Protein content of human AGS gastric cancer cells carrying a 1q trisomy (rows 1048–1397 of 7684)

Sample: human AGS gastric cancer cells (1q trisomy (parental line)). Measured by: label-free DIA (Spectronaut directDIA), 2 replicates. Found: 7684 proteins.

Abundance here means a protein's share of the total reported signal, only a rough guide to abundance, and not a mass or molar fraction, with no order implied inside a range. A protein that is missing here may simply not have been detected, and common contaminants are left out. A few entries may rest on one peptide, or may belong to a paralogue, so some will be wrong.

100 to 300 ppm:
A1BG
AARS1
ABCD3
ABCF1
ACAA1
ACADM
ACOT11
ACTL6A
ACTR1B
ADH5
ADI1
ADISSP
ADK
AIMP2
AK2
AKAP17A
ALDH4A1
ALDH9A1
ALYREF
AMACR
ANP32E
AP1B1
AP3B1
AP3D1
AP3S1
API5
ARF6
ARFGAP1
ARHGEF25
ARL8A
ASAH1
ASNS
ATP1B3
ATP5ME
ATP5MF
ATP5PB
ATP5PD
ATP6V1A
ATXN10
BAG6
BAIAP2
BCAT2
BPNT1
BROX
BTF3
BTF3L4
BZW2
C11orf98
C3
CAB39
CARS1
CASP3
CCAR1
CCDC6
CD2AP
CD2BP2
CD47
CDC42BPA
CDC73
CDK1
CDK2
CETN3
CHKA
CHMP2A
CHORDC1
CKAP5
CKMT1A
CLDN4
CLTCL1
CLUH
CNOT1
CNP
COL4A4
COLGALT1
COPG1
COPS3
COPZ1
COX20
COX8A
CPSF6
CRABP1
CRYBG1
CSNK1A1
CSNK2A1
CSNK2B
CSTF2
CSTF3
CTNNA1
CTPS1
CUL4B
CYB5R3
CYC1
DBI
DCXR
DDX46
DLD
DNAJC3
DNPEP
DTYMK
ECH1
EFHD2
EHD1
EHD3
EHD4
EIF2AK2
EIF3J
EIF3M
ELOC
EML4
ENAH
ENOPH1
EPB41L2
EPHX1
ERBB2
ESD
ESYT2
FAR1
FDPS
FEN1
FERMT1
FHL2
FLII
FUBP3
FXR2
GALE
GAR1
GATAD2A
GATM
GDI1
GET3
GET4
GFM1
GFUS
GLS
GLUD1
GMPPB
GPS1
GPX1
GRB2
GRSF1
GSK3A
GSPT1
GSS
H1-0
H1-1
HACD3
HADH
HEATR1
HEBP2
HECTD1
HEXA
HIGD1A
HMGB2
HMGB3
HMOX1
HPRT1
HSP90AA4P
HTT
IDH3A
ILK
INF2
ITGA2
ITPA
KLC1
KPNA6
LAMC1
LARP1
LARS1
LETM1
LIMA1
LIN7C
LONP1
LRBA
LRRFIP1
LRRK1
LSM12
LSM8
LUC7L2
MAD2L1
MAGOHB
MAPK1
MAPK3
MCM6
MCTS1
MLEC
MRPL12
MRTO4
MT-ATP8
MTAP
MTHFD1L
MYADM
MYC
NAA50
NAGK
NANS
NAPG
NDUFA9
NDUFB10
NDUFS3
NENF
NIBAN2
NIPBL
NIT2
NMT1
NOL11
NQO2
NRAS
NSF
NT5C2
NUDT4
NUDT5
NUP133
NUP50
NUP98
OGFR
OSBP
PAF1
PAFAH1B2
PAIP1
PALLD
PCBD2
PCK2
PDAP1
PDCD6
PDXK
PFDN1
PGM3
PLCH1
PMM2
PMVK
PNN
PNPT1
POLR2K
PPA2
PPIF
PPME1
PPP1R12A
PPP2R2A
PQBP1
PRDX4
PRPF31
PRPF40A
PRRC2C
PSMB3
PSMD9
PSPH
PTBP3
RAB11FIP1
RAB18
RAB21
RAB3D
RAB3GAP2
RAE1
RALB
RANBP2
RAP1GDS1
RBM25
REXO2
RHEB
RINT1
RNPS1
RPRD1B
RPS24
RRM2
SAE1
SAFB2
SARS1
SBDS
SCCPDH
SCEL
SCFD1
SCP2
SDHA
SDHB
SEC61A1
SEMA4B
SF3A1
SGPL1
SGTA
SH3GL1
SH3GLB1
SLC16A1
SLC16A3
SLC25A1
SLC25A13
SLC7A5
SNAP23
SNW1
SNX1
SNX5
SPCS2
SPINT2
SPR
SRPK1
SRSF10
STAU1
STK24
STRN3
STX7
SUGT1
SUMO1
TCF23
TEX10
TFAM
TFG
THOC2
TIMELESS
TIMM50
TIPRL
TM9SF2
TM9SF4
TNMD
TOMM20
TOP2B
TOR1AIP1
TP53I3
TPM1
TPP1
TPP2
TRAPPC3
TRIM25
TRIP10
TSTD1
TUBA1C
TUBB4A
TUBG1
TXNL1
TYMS
U2AF1
UBA6
UBE2C
UBE2V2
UBR4
UCHL3
UCHL5
UFD1
UNC45A
UTRN
VAPB
VASP
VBP1
VMA21
VPS29
VPS52
WDR62
XRN1
YTHDF3
ZC3H13
ZC3HAV1
ZNF207